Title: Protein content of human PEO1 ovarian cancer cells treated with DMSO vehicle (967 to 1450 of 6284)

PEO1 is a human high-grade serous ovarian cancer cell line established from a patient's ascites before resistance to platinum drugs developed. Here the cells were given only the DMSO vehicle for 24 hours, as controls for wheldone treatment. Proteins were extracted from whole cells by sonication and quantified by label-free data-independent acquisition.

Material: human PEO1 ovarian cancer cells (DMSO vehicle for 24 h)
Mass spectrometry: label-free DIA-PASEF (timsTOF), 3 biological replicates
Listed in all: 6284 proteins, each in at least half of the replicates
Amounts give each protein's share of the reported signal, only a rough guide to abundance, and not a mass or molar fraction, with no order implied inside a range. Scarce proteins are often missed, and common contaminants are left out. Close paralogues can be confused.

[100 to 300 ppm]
AAAS; ABCC1; ABHD10; ABHD12; ACSL4; ACTG2; ACTL6A; ACTR2; ADAM10; ADAM17; ADGRL1; AGK.
AK4; ALDH9A1; ANP32A; ANP32B; AP2B1; API5; APOOL; APP; AQR; ARAP3; ARF1; ARHGEF18.
ARPC1B; ASH2L; ATIC; ATP1B1; ATP5F1D; ATP5MG; ATP5PF; ATP6AP1; ATP6V0D1; ATPAF1; AUP1; BAD.
BDH1; BMS1; BOP1; BPHL; BTF3; BZW1; CALD1; CALM1/CALM2/CALM3; CAMK2G; CAPNS1; CARS2; CAT.
CCDC12; CCDC137; CCT3; CCT4; CCT8; CD81; CDC40; CDCA8; CDK11B; CDK5RAP3; CEBPZ; CEP85.
CHD1; CHMP1B; CHMP2A; CHP1; CISD1; CLCN7; CLIC1; CLPB; CMPK1; CMSS1; COA3; COA4.
COPA; COPB1; COQ6; CORO1B; COTL1; CPA4; CPT1A; CRIP1; CSDE1; CSE1L; CSNK2A1; CSRP1.
CST3; CSTF3; CUL4B; CYB5R1; CYFIP1; D2HGDH; DARS1; DAZAP1; DBI; DCBLD1; DCXR; DDRGK1.
DDX46; DDX52; DDX54; DECR1; DHRS4; DHTKD1; DHX30; DHX36; DIABLO; DNAAF5; DNAJA2; DNAJB1.
DNAJC19; DNMT1; DPM1; DPY30; DTYMK; DYNC1H1; ECE1; ECH1; ECHS1; EHD1; EHD4; EIF1.
EIF2S1; EIF3E; EIF4G1; EIF4G2; EIF5; ELOVL1; EMC7; EPHX1; ERGIC3; ERP44; F3; FDXR.
FIS1; FKBP2; FKBP3; FKBP4; FKBP9; FMR1; FXR1; G3BP1; G6PD; GALNT2; GALNT3; GATAD2A.
GATC; GDI2; GET3; GLG1; GLO1; GNAS; GNL2; GNS; GOLGB1; GOLM2; GOSR2; GPX8.
GSTK1; GSTO1; GTF2I; GTPBP10; HADH; HAGH; HAPLN1; HEATR1; HEXB; HIBCH; HK2; HKDC1.
HM13; HMG20A; HMGB3; HSPB1; IDI1; IK; IMP3; IMPDH2; INF2; IPO11; ITGA6; ITGAV.
ITGB5; JAKMIP3; JUNB; JUND; KATNB1; KDM1A; KDSR; L2HGDH; LAMC1; LARP4; LASP1; LCLAT1.
LLPH; LMF2; LUC7L; LYAR; M6PR; MAGT1; MAN2A1; MANF; MAP1B; MAP1LC3B2/MAP1LC3B; MAPRE1; MAT2A.
MAZ; MCAM; MCAT; METAP1; MFAP1; MGST3; MKI67; MRPL10; MRPL14; MRPL15; MRPL2; MRPL22.
MRPL23; MRPL24; MRPL3; MRPL35; MRPL43; MRPL44; MRPL57; MRPL9; MRPS11; MRPS18A; MRPS24; MRPS30.
MRPS31; MRPS5; MRPS9; MSH3; MT-ATP8; MTCH1; MTDH; MTHFD1; MTPAP; MTREX; MYEF2; MYO1B.
MYO1C; NACA; NAPA; NCKAP1; NDUFA10; NDUFA4; NDUFA8; NDUFB11; NDUFB9; NDUFV1; NDUFV2; NEFH.
NEGR1; NEXN; NIFK; NIP7; NIPSNAP3A; NLN; NME3; NMES1; NOC3L; NOL6; NOM1; NOP10.
NOP14; NPC1; NPEPPS; NPLOC4; NSA2; NSD2; NT5E; NUDT19; NUP107; NUP133; NUP205; NUP43.
NUP50; NVL; ORMDL1; ORMDL2; P3H1; P4HA1; PABPC4; PCK2; PCMT1; PCYOX1; PDCD10; PDCD6IP.
PDLIM1; PDP1; PDS5A; PELP1; PFKP; PGD; PHF5A; PHKA1; PIGO; PLBD1; PNPLA4; POLR1B.
POLR1G; POMT2; POTEI; PPA1; PPIG; PPT1; PRAF2; PRCP; PRKAR1A; PRMT9; PRPF3; PRPF4.
PRPF6; PRRC2C; PSAP; PSMA3; PSMA7; PSMC1; PSMC3; PSMD1; PSMD2; PSMD4; PSMD6; PSMD8.
PTCD3; PTGES3; PTGFRN; PUF60; PURA; PYCR1; QSOX1; RAB11FIP1; RAB22A; RAB4A; RAD23B; RAE1.
RALA; RALYL; RANBP1; RAP2B; RBM12B; RBM17; RCC1L; RCN2; RDH11; RFC4; RHOA; RHOG.
RHOT2; RIF1; RMND1; RNF6; RNPS1; RPA3; RPF1; RPL26L1; RPL36A; RPS15; RPS19; RPS21.
RPS27L; RRAS; RRAS2; RRP15; RRP7A; RSF1; RTRAF; RUVBL2; SARNP; SART1; SCFD1; SCO2.
SDF2; SDF2L1; SEC23A; SEC61G; SEC63; SEH1L; SEL1L; SEPTIN11; SEPTIN9; SET; SF1; SF3B4.
SF3B5; SHPRH; SIGMAR1; SKP1; SLC12A2; SLC25A1; SLC25A12; SLC25A22; SLC7A1; SMARCD2; SMC2; SMC3.
SMCHD1; SMIM20; SNAP23; SNRPA1; SNRPB2; SNTB2; SPPL2A; SRI; SRP54; SRP68; SRPRA; SRRT.
SRSF10; SRSF11; STAG2; STIM1; STRAP; STUB1; STX5; STXBP5; SUCLA2; SUMF2; SURF4; SYNE2.
SYPL1; TARS2; TBCE; TBL2; TBL3; TBRG4; TCERG1; TCP1; TGM2; THNSL1; THY1; TIAL1.
TIMM9; TIMMDC1; TJP2; TK1; TMED5; TMEM126A; TMEM165; TMEM65; TMSB4X; TMTC3; TNPO1; TOMM20.
TOR1AIP2; TP53BP1; TRABD; TRAM1; TRIP12; TRMU; TRNT1; TUBB4B; TUBB6; TXNRD1; U2AF1; UBAP2.
UBE2D2; UBE2N; UCHL1; UQCR10; USP1; USP5; UTP14A; UTP3; UVRAG; VAPB; VAV2; WBP11.
WDR12; WDR18; WDR3; WDR5; WDR75; WFS1; XAB2; XRN2; YBX1; YIF1A; YIPF5; YWHAB.
YWHAG; YWHAH; ZNF326; ZYX.